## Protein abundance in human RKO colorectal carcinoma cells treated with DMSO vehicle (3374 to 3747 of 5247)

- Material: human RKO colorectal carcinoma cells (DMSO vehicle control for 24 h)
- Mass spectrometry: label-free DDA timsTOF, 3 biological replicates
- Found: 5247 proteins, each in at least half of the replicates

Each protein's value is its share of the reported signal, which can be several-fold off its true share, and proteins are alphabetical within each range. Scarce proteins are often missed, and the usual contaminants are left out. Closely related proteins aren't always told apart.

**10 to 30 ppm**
Gene,Protein id,Name
AARSD1,Q9BTE6,Alanyl-tRNA editing protein Aarsd1
AASDHPPT,Q9NRN7,L-aminoadipate-semialdehyde dehydrogenase-phosphopantetheinyl transferase
ABCB10,Q9NRK6,"ATP-binding cassette sub-family B member 10, mitochondrial"
ABCC1,P33527,Multidrug resistance-associated protein 1
ABHD14B,Q96IU4,Putative protein-lysine deacylase ABHD14B
ABL2,P42684,Tyrosine-protein kinase ABL2
ACP6,Q9NPH0,Lysophosphatidic acid phosphatase type 6
ACTR8,Q9H981,Actin-related protein 8
AFG2B,Q9BVQ7,ATPase family gene 2 protein homolog B
AIDA,Q96BJ3,"Axin interactor, dorsalization-associated protein"
AKAP9,Q99996,A-kinase anchor protein 9
AKR7A3,O95154,Aldo-keto reductase family 7 member A3
AKT2,P31751,RAC-beta serine/threonine-protein kinase
ALG1,Q9BT22,Chitobiosyldiphosphodolichol beta-mannosyltransferase
AMFR,Q9UKV5,E3 ubiquitin-protein ligase AMFR
AMOTL1,Q8IY63,Angiomotin-like protein 1
ANKRD50,Q9ULJ7,Ankyrin repeat domain-containing protein 50
AP4E1,Q9UPM8,AP-4 complex subunit epsilon-1
ARID4A,P29374,AT-rich interactive domain-containing protein 4A
ARL3,P36405,ADP-ribosylation factor-like protein 3
ARPIN,Q7Z6K5,Arpin
ATAD1,Q8NBU5,Outer mitochondrial transmembrane helix translocase
ATE1,O95260,Arginyl-tRNA--protein transferase 1
ATG9A,Q7Z3C6,Autophagy-related protein 9A
ATP5MJ,P56378,"ATP synthase F(0) complex subunit j, mitochondrial"
ATP5PF,P18859,"ATP synthase peripheral stalk subunit F6, mitochondrial"
BACC1,Q8IXM2,BPTF-associated chromatin complex component 1
BAIAP2,Q9UQB8,BAR/IMD domain-containing adapter protein 2
BAK1,Q16611,Bcl-2 homologous antagonist/killer
BCAS2,O75934,Pre-mRNA-splicing factor SPF27
BCL10,O95999,B-cell lymphoma/leukemia 10
BDH2,Q9BUT1,Dehydrogenase/reductase SDR family member 6
BMI1,P35226,Polycomb complex protein BMI-1
BOLA3,Q53S33,BolA-like protein 3
BRCC3,P46736,Lys-63-specific deubiquitinase BRCC36
BRPF1,P55201,Peregrin
CAMKK2,Q96RR4,Calcium/calmodulin-dependent protein kinase kinase 2
CAPN7,Q9Y6W3,Calpain-7
CARHSP1,Q9Y2V2,Calcium-regulated heat-stable protein 1
CASKIN2,Q8WXE0,Caskin-2
CAVIN1,Q6NZI2,Caveolae-associated protein 1
CBR3,O75828,Carbonyl reductase [NADPH] 3
CCDC170,Q8IYT3,Coiled-coil domain-containing protein 170
CCDC175,P0C221,Coiled-coil domain-containing protein 175
CCDC22,O60826,Coiled-coil domain-containing protein 22
CCDC25,Q86WR0,Coiled-coil domain-containing protein 25
CCDC51,Q96ER9,Mitochondrial potassium channel
CCNB2,O95067,G2/mitotic-specific cyclin-B2
CCNL1,Q9UK58,Cyclin-L1
CCNL2,Q96S94,Cyclin-L2
CCZ1B,P86790,Vacuolar fusion protein CCZ1 homolog B
CD47,Q08722,Leukocyte surface antigen CD47
CD55,P08174,Complement decay-accelerating factor
CD59,P13987,CD59 glycoprotein
CDKAL1,Q5VV42,Threonylcarbamoyladenosine tRNA methylthiotransferase
CENPC,Q03188,Centromere protein C
CERS2,Q96G23,Ceramide synthase 2
CERS6,Q6ZMG9,Ceramide synthase 6
CFAP298,P57076,Cilia- and flagella-associated protein 298
CHMP3,Q9Y3E7,Charged multivesicular body protein 3
CHMP4A,Q9BY43,Charged multivesicular body protein 4a
CHMP4C,Q96CF2,Charged multivesicular body protein 4c
CHMP6,Q96FZ7,Charged multivesicular body protein 6
CHRAC1,Q9NRG0,Chromatin accessibility complex protein 1
CHUK,O15111,Inhibitor of nuclear factor kappa-B kinase subunit alpha
CLSPN,Q9HAW4,Claspin
CNTNAP1,P78357,Contactin-associated protein 1
COG2,Q14746,Conserved oligomeric Golgi complex subunit 2
COG7,P83436,Conserved oligomeric Golgi complex subunit 7
COG8,Q96MW5,Conserved oligomeric Golgi complex subunit 8
CROCC,Q5TZA2,Rootletin
CSNK2B,P67870,Casein kinase II subunit beta
CSTF2T,Q9H0L4,Cleavage stimulation factor subunit 2 tau variant
CTSA,P10619,Lysosomal protective protein
CYP20A1,Q6UW02,Cytochrome P450 20A1
DAPK3,O43293,Death-associated protein kinase 3
DCTN6,O00399,Dynactin subunit 6
DDB2,Q92466,DNA damage-binding protein 2
DDX55,Q8NHQ9,ATP-dependent RNA helicase DDX55
DECR2,Q9NUI1,"Peroxisomal 2,4-dienoyl-CoA reductase [(3E)-enoyl-CoA-producing]"
DGKA,P23743,Diacylglycerol kinase alpha
DIS3L2,Q8IYB7,DIS3-like exonuclease 2
DLGAP5,Q15398,Disks large-associated protein 5
DNAJC19,Q96DA6,Mitochondrial import inner membrane translocase subunit TIM14
DNPH1,O43598,5-hydroxymethyl-dUMP N-hydrolase
DNTTIP1,Q9H147,Deoxynucleotidyltransferase terminal-interacting protein 1
DSN1,Q9H410,Kinetochore-associated protein DSN1 homolog
DUS2,Q9NX74,tRNA-dihydrouridine(20) synthase [NAD(P)+]-like
EHHADH,Q08426,Peroxisomal bifunctional enzyme
EIF4EBP1,Q13541,Eukaryotic translation initiation factor 4E-binding protein 1
EMC6,Q9BV81,ER membrane protein complex subunit 6
EOGT,Q5NDL2,EGF domain-specific O-linked N-acetylglucosamine transferase
EPHX1,P07099,Epoxide hydrolase 1
ERAP1,Q9NZ08,Endoplasmic reticulum aminopeptidase 1
EXTL2,Q9UBQ6,Exostosin-like 2
FAM169A,Q9Y6X4,Soluble lamin-associated protein of 75 kDa
FAM241B,Q96D05,Protein FAM241B
FBXL18,Q96ME1,F-box/LRR-repeat protein 18
FBXO11,Q86XK2,F-box only protein 11
FN1,P02751,Fibronectin
FNDC3B,Q53EP0,Fibronectin type III domain-containing protein 3B
FSAF1,Q8NDD1,40S small subunit processome assembly factor 1
FUCA2,Q9BTY2,Plasma alpha-L-fucosidase
GABPA,Q06546,GA-binding protein alpha chain
GALNT7,Q86SF2,N-acetylgalactosaminyltransferase 7
GDPD1,Q8N9F7,Lysophospholipase D GDPD1
GGH,Q92820,Gamma-glutamyl hydrolase
GLMN,Q92990,Glomulin
GNA13,Q14344,Guanine nucleotide-binding protein subunit alpha-13
GOLGA7,Q7Z5G4,Golgin subfamily A member 7
GOLM2,Q6P4E1,Protein GOLM2
GOLPH3,Q9H4A6,Golgi phosphoprotein 3
GOSR1,O95249,Golgi SNAP receptor complex member 1
GPD1L,Q8N335,Glycerol-3-phosphate dehydrogenase 1-like protein
GPN1,Q9HCN4,GPN-loop GTPase 1
GPX1,P07203,Glutathione peroxidase 1
GSPT2,Q8IYD1,Eukaryotic peptide chain release factor GTP-binding subunit ERF3B
GTF2E2,P29084,Transcription initiation factor IIE subunit beta
GTF2H1,P32780,General transcription factor IIH subunit 1
GTPBP6,O43824,Putative GTP-binding protein 6
GUK1,Q16774,Guanylate kinase
HAUS2,Q9NVX0,HAUS augmin-like complex subunit 2
HAUS8,Q9BT25,HAUS augmin-like complex subunit 8
HEATR5B,Q9P2D3,HEAT repeat-containing protein 5B
HELZ,P42694,Probable helicase with zinc finger domain
HELZ2,Q9BYK8,3'-5' exoribonuclease HELZ2
HEXA,P06865,Beta-hexosaminidase subunit alpha
HGH1,Q9BTY7,Protein HGH1 homolog
HIF1AN,Q9NWT6,Hypoxia-inducible factor 1-alpha inhibitor
HMGCL,P35914,"Hydroxymethylglutaryl-CoA lyase, mitochondrial"
HMGN5,P82970,High mobility group nucleosome-binding domain-containing protein 5
HMGXB4,Q9UGU5,HMG domain-containing protein 4
HOOK3,Q86VS8,Protein Hook homolog 3
HS2ST1,Q7LGA3,Heparan sulfate 2-O-sulfotransferase 1
HSPA6,P17066,Heat shock 70 kDa protein 6
HTATIP2,Q9BUP3,Protein HTATIP2
INTS10,Q9NVR2,Integrator complex subunit 10
INTS2,Q9H0H0,Integrator complex subunit 2
INTS3,Q68E01,Integrator complex subunit 3
INTS8,Q75QN2,Integrator complex subunit 8
ITCH,Q96J02,E3 ubiquitin-protein ligase Itchy homolog
ITGAV,P06756,Integrin alpha-V
ITPA,Q9BY32,Inosine triphosphate pyrophosphatase
JAK1,P23458,Tyrosine-protein kinase JAK1
JPT1,Q9UK76,Jupiter microtubule associated homolog 1
KAT6A,Q92794,Histone acetyltransferase KAT6A
KAT7,O95251,Histone acetyltransferase KAT7
KCMF1,Q9P0J7,E3 ubiquitin-protein ligase KCMF1
KDM2B,Q8NHM5,Lysine-specific demethylase 2B
KIF20A,O95235,Kinesin-like protein KIF20A
LAGE3,Q14657,EKC/KEOPS complex subunit LAGE3
LANCL1,O43813,Glutathione S-transferase LANCL1
LLGL1,Q15334,Lethal(2) giant larvae protein homolog 1
LRRC41,Q15345,Leucine-rich repeat-containing protein 41
LRRC57,Q8N9N7,Leucine-rich repeat-containing protein 57
LRRC8A,Q8IWT6,Volume-regulated anion channel subunit LRRC8A
LRRFIP2,Q9Y608,Leucine-rich repeat flightless-interacting protein 2
LSM3,P62310,U6 snRNA-associated Sm-like protein LSm3
LSR,Q86X29,Lipolysis-stimulated lipoprotein receptor
LTN1,O94822,E3 ubiquitin-protein ligase listerin
LTV1,Q96GA3,Protein LTV1 homolog
MAGT1,Q9H0U3,Dolichyl-diphosphooligosaccharide--protein glycosyltransferase subunit MAGT1
MAN1B1,Q9UKM7,"Endoplasmic reticulum mannosyl-oligosaccharide 1,2-alpha-mannosidase"
MAP7D3,Q8IWC1,MAP7 domain-containing protein 3
MCL1,Q07820,Induced myeloid leukemia cell differentiation protein Mcl-1
MCUR1,Q96AQ8,Mitochondrial calcium uniporter regulator 1
MEAF6,Q9HAF1,Chromatin modification-related protein MEAF6
MECR,Q9BV79,"Enoyl-[acyl-carrier-protein] reductase, mitochondrial"
MED16,Q9Y2X0,Mediator of RNA polymerase II transcription subunit 16
MED20,Q9H944,Mediator of RNA polymerase II transcription subunit 20
MED6,O75586,Mediator of RNA polymerase II transcription subunit 6
MFN2,O95140,Mitofusin-2
MGA,Q8IWI9,MAX gene-associated protein
MGAT2,Q10469,"Alpha-1,6-mannosyl-glycoprotein 2-beta-N-acetylglucosaminyltransferase"
MIA2,Q96PC5,Melanoma inhibitory activity protein 2
MIS18BP1,Q6P0N0,Mis18-binding protein 1
MKLN1,Q9UL63,Muskelin
MLF2,Q15773,Myeloid leukemia factor 2
MLXIP,Q9HAP2,MLX-interacting protein
MND1,Q9BWT6,Meiotic nuclear division protein 1 homolog
MORF4L2,Q15014,Mortality factor 4-like protein 2
MPZL1,O95297,Myelin protein zero-like protein 1
MRPL3,P09001,Large ribosomal subunit protein uL3m
MRPL46,Q9H2W6,Large ribosomal subunit protein mL46
MRPL55,Q7Z7F7,Large ribosomal subunit protein mL55
MRPS14,O60783,Small ribosomal subunit protein uS14m
MRPS33,Q9Y291,Small ribosomal subunit protein mS33
MTA3,Q9BTC8,Metastasis-associated protein MTA3
MTF2,Q9Y483,Metal-response element-binding transcription factor 2
MTMR12,Q9C0I1,Myotubularin-related protein 12
MTMR3,Q13615,"Phosphatidylinositol-3,5-bisphosphate 3-phosphatase MTMR3"
MVD,P53602,Diphosphomevalonate decarboxylase
MYCBP2,O75592,E3 ubiquitin-protein ligase MYCBP2
MYD88,Q99836,Myeloid differentiation primary response protein MyD88
MYO1E,Q12965,Unconventional myosin-Ie
NAA35,Q5VZE5,"N-alpha-acetyltransferase 35, NatC auxiliary subunit"
NCDN,Q9UBB6,Neurochondrin
NDUFAF3,Q9BU61,NADH dehydrogenase [ubiquinone] 1 alpha subcomplex assembly factor 3
NDUFB3,O43676,NADH dehydrogenase [ubiquinone] 1 beta subcomplex subunit 3
NDUFS4,O43181,"NADH dehydrogenase [ubiquinone] iron-sulfur protein 4, mitochondrial"
NDUFS8,O00217,"NADH dehydrogenase [ubiquinone] iron-sulfur protein 8, mitochondrial"
NEDD1,Q8NHV4,Protein NEDD1
NEIL2,Q969S2,Endonuclease 8-like 2
NEU1,Q99519,Sialidase-1
NFIX,Q14938,Nuclear factor 1 X-type
NKAP,Q8N5F7,NF-kappa-B-activating protein
NMI,Q13287,N-myc-interactor
NPTN,Q9Y639,Neuroplastin
NQO2,P16083,Ribosyldihydronicotinamide dehydrogenase [quinone]
NR2C2AP,Q86WQ0,Nuclear receptor 2C2-associated protein
NT5C3A,Q9H0P0,Cytosolic 5'-nucleotidase 3A
NT5DC3,Q86UY8,5'-nucleotidase domain-containing protein 3
NUCKS1,Q9H1E3,Nuclear ubiquitous casein and cyclin-dependent kinase substrate 1
NUDT16L1,Q9BRJ7,Tudor-interacting repair regulator protein
NUTF2,P61970,Nuclear transport factor 2
OARD1,Q9Y530,ADP-ribose glycohydrolase OARD1
ORC2,Q13416,Origin recognition complex subunit 2
OVCA2,Q8WZ82,Esterase OVCA2
PANK4,Q9NVE7,4'-phosphopantetheine phosphatase
PARP4,Q9UKK3,Protein mono-ADP-ribosyltransferase PARP4
PDCL3,Q9H2J4,Phosducin-like protein 3
PEX11B,O96011,Peroxisomal membrane protein 11B
PFDN1,O60925,Prefoldin subunit 1
PFDN6,O15212,Prefoldin subunit 6
PHC3,Q8NDX5,Polyhomeotic-like protein 3
PI4KB,Q9UBF8,Phosphatidylinositol 4-kinase beta
PIAS2,O75928,E3 SUMO-protein ligase PIAS2
PIGK,Q92643,GPI-anchor transamidase
PIGS,Q96S52,GPI-anchor transamidase component PIGS
PIGU,Q9H490,GPI-anchor transamidase component PIGU
PIP4P2,Q8N4L2,"Type 2 phosphatidylinositol 4,5-bisphosphate 4-phosphatase"
PKN1,Q16512,Serine/threonine-protein kinase N1
PKN3,Q6P5Z2,Serine/threonine-protein kinase N3
PLEK2,Q9NYT0,Pleckstrin-2
PM20D2,Q8IYS1,Xaa-Arg dipeptidase
PNISR,Q8TF01,Arginine/serine-rich protein PNISR
POLD2,P49005,DNA polymerase delta subunit 2
POLR2G,P62487,DNA-directed RNA polymerase II subunit RPB7
PPFIA1,Q13136,Liprin-alpha-1
PPP1CC,P36873,Serine/threonine-protein phosphatase PP1-gamma catalytic subunit
PPP1R12C,Q9BZL4,Protein phosphatase 1 regulatory subunit 12C
PPP3CB,P16298,Serine/threonine-protein phosphatase 2B catalytic subunit beta isoform
PPP6R1,Q9UPN7,Serine/threonine-protein phosphatase 6 regulatory subunit 1
PRKAG1,P54619,5'-AMP-activated protein kinase subunit gamma-1
PRKD2,Q9BZL6,Serine/threonine-protein kinase D2
PRKRIP1,Q9H875,PRKR-interacting protein 1
PSMG2,Q969U7,Proteasome assembly chaperone 2
PSMG3,Q9BT73,Proteasome assembly chaperone 3
PSPH,P78330,Phosphoserine phosphatase
PTGFRN,Q9P2B2,Prostaglandin F2 receptor negative regulator
PTPMT1,Q8WUK0,Phosphatidylglycerophosphatase and protein-tyrosine phosphatase 1
PTTG1IP,P53801,Pituitary tumor-transforming gene 1 protein-interacting protein
RAB2B,Q8WUD1,Ras-related protein Rab-2B
RAB3D,O95716,Ras-related protein Rab-3D
RAB5A,P20339,Ras-related protein Rab-5A
RAB5B,P61020,Ras-related protein Rab-5B
RAB8B,Q92930,Ras-related protein Rab-8B
RABEP1,Q15276,Rab GTPase-binding effector protein 1
RABL3,Q5HYI8,Rab-like protein 3
RAD51,Q06609,DNA repair protein RAD51 homolog 1
RAF1,P04049,RAF proto-oncogene serine/threonine-protein kinase
RAI1,Q7Z5J4,Retinoic acid-induced protein 1
RALBP1,Q15311,RalA-binding protein 1
RANBP10,Q6VN20,Ran-binding protein 10
RBMX2,Q9Y388,"RNA-binding motif protein, X-linked 2"
REPIN1,Q9BWE0,DNA-binding protein REPIN1
RICTOR,Q6R327,Rapamycin-insensitive companion of mTOR
RLF,Q13129,Zinc finger protein Rlf
RNF213,Q63HN8,E3 ubiquitin-protein ligase RNF213
RPL26L1,Q9UNX3,Ribosomal protein uL24-like
RPL39,P62891,Large ribosomal subunit protein eL39
RPP25,Q9BUL9,Ribonuclease P protein subunit p25
RRAS2,P62070,Ras-related protein R-Ras2
RRP36,Q96EU6,Ribosomal RNA processing protein 36 homolog
RTN4IP1,Q8WWV3,"NAD(P)H oxidoreductase RTN4IP1, mitochondrial"
S100A10,P60903,Protein S100-A10
SAPCD2,Q86UD0,Suppressor APC domain-containing protein 2
SAR1A,Q9NR31,Small COPII coat GTPase SAR1A
SARM1,Q6SZW1,NAD(+) hydrolase SARM1
SBF1,O95248,Myotubularin-related protein 5
SCAF1,Q9H7N4,"Splicing factor, arginine/serine-rich 19"
SCAF8,Q9UPN6,SR-related and CTD-associated factor 8
SCD,O00767,Stearoyl-CoA desaturase
SCD5,Q86SK9,Stearoyl-CoA desaturase 5
SELENOI,Q9C0D9,Ethanolaminephosphotransferase 1
SENP1,Q9P0U3,Sentrin-specific protease 1
SETD1A,O15047,Histone-lysine N-methyltransferase SETD1A
SFXN4,Q6P4A7,Sideroflexin-4
SH2B3,Q9UQQ2,SH2B adapter protein 3
SH3BP5,O60239,SH3 domain-binding protein 5
SH3BP5L,Q7L8J4,SH3 domain-binding protein 5-like
SHROOM1,Q2M3G4,Protein Shroom1
SKA1,Q96BD8,SKA complex subunit 1
SLC12A4,Q9UP95,Solute carrier family 12 member 4
SLC25A19,Q9HC21,Mitochondrial thiamine pyrophosphate carrier
SLC30A1,Q9Y6M5,Proton-coupled zinc antiporter SLC30A1
SLC35E1,Q96K37,Solute carrier family 35 member E1
SMAP,O00193,Small acidic protein
SMARCAL1,Q9NZC9,SWI/SNF-related matrix-associated actin-dependent regulator of chromatin subfamily A-like protein 1
SNAPIN,O95295,SNARE-associated protein Snapin
SNF8,Q96H20,Vacuolar-sorting protein SNF8
SNIP1,Q8TAD8,Smad nuclear-interacting protein 1
SNTB2,Q13425,Beta-2-syntrophin
SP1,P08047,Transcription factor Sp1
SPG21,Q9NZD8,Maspardin
SRI,P30626,Sorcin
SSU72,Q9NP77,RNA polymerase II subunit A C-terminal domain phosphatase SSU72
STARD3,Q14849,StAR-related lipid transfer protein 3
STARD7,Q9NQZ5,"StAR-related lipid transfer protein 7, mitochondrial"
STC1,P52823,Stanniocalcin-1
STK3,Q13188,Serine/threonine-protein kinase 3
STX3,Q13277,Syntaxin-3
STX8,Q9UNK0,Syntaxin-8
SYAP1,Q96A49,Synapse-associated protein 1
TACC3,Q9Y6A5,Transforming acidic coiled-coil-containing protein 3
TACO1,Q9BSH4,Translational activator of cytochrome c oxidase 1
TAF7,Q15545,Transcription initiation factor TFIID subunit 7
TAX1BP3,O14907,Tax1-binding protein 3
TBC1D1,Q86TI0,TBC1 domain family member 1
TBC1D10A,Q9BXI6,TBC1 domain family member 10A
TBC1D23,Q9NUY8,TBC1 domain family member 23
TIMM21,Q9BVV7,Mitochondrial import inner membrane translocase subunit Tim21
TIMMDC1,Q9NPL8,"Complex I assembly factor TIMMDC1, mitochondrial"
TMA16,Q96EY4,Translation machinery-associated protein 16
TMED5,Q9Y3A6,Transmembrane emp24 domain-containing protein 5
TMEM102,Q8N9M5,Transmembrane protein 102
TMEM160,Q9NX00,Transmembrane protein 160
TMEM70,Q9BUB7,"Transmembrane protein 70, mitochondrial"
TMEM9,Q9P0T7,Proton-transporting V-type ATPase complex assembly regulator TMEM9
TMOD3,Q9NYL9,Tropomodulin-3
TMX3,Q96JJ7,Protein disulfide-isomerase TMX3
TNFRSF10D,Q9UBN6,Tumor necrosis factor receptor superfamily member 10D
TNKS,O95271,Poly [ADP-ribose] polymerase tankyrase-1
TP53I3,Q53FA7,Quinone oxidoreductase PIG3
TPRG1L,Q5T0D9,Tumor protein p63-regulated gene 1-like protein
TRIM14,Q14142,Tripartite motif-containing protein 14
TRIM38,O00635,E3 ubiquitin-protein ligase TRIM38
TRMT13,Q9NUP7,tRNA:m(4)X modification enzyme TRM13 homolog
TRMT2A,Q8IZ69,tRNA (uracil-5-)-methyltransferase homolog A
TSEN34,Q9BSV6,tRNA-splicing endonuclease subunit Sen34
TTC27,Q6P3X3,Tetratricopeptide repeat protein 27
TYMP,P19971,Thymidine phosphorylase
UBE2C,O00762,Ubiquitin-conjugating enzyme E2 C
UBE2T,Q9NPD8,Ubiquitin-conjugating enzyme E2 T
UBQLN1,Q9UMX0,Ubiquilin-1
UBR1,Q8IWV7,E3 ubiquitin-protein ligase UBR1
UFSP2,Q9NUQ7,Ufm1-specific protease 2
UIMC1,Q96RL1,BRCA1-A complex subunit RAP80
UPF3B,Q9BZI7,Regulator of nonsense transcripts 3B
VPS25,Q9BRG1,Vacuolar protein-sorting-associated protein 25
VPS26B,Q4G0F5,Vacuolar protein sorting-associated protein 26B
VPS28,Q9UK41,Vacuolar protein sorting-associated protein 28 homolog
VPS33B,Q9H267,Vacuolar protein sorting-associated protein 33B
VPS50,Q96JG6,Syndetin
WASH3P,C4AMC7,Putative WAS protein family homolog 3
WASHC2A,Q641Q2,WASH complex subunit 2A
WBP4,O75554,WW domain-binding protein 4
WDFY1,Q8IWB7,WD repeat and FYVE domain-containing protein 1
WDR89,Q96FK6,WD repeat-containing protein 89
WNK1,Q9H4A3,Serine/threonine-protein kinase WNK1
XPOT,O43592,Exportin-T
YIPF4,Q9BSR8,Protein YIPF4
ZCCHC8,Q6NZY4,Zinc finger CCHC domain-containing protein 8
ZDHHC13,Q8IUH4,Palmitoyltransferase ZDHHC13
ZFPL1,O95159,Zinc finger protein-like 1
ZGPAT,Q8N5A5,Zinc finger CCCH-type with G patch domain-containing protein
ZMYM3,Q14202,Zinc finger MYM-type protein 3
ZNF121,P58317,Zinc finger protein 121
ZNF346,Q9UL40,Zinc finger protein 346
ZNF462,Q96JM2,Zinc finger protein 462
ZNF574,Q6ZN55,Zinc finger protein 574
ZNF7,P17097,Zinc finger protein 7
ZPR1,O75312,Zinc finger protein ZPR1
ZYG11B,Q9C0D3,Protein zyg-11 homolog B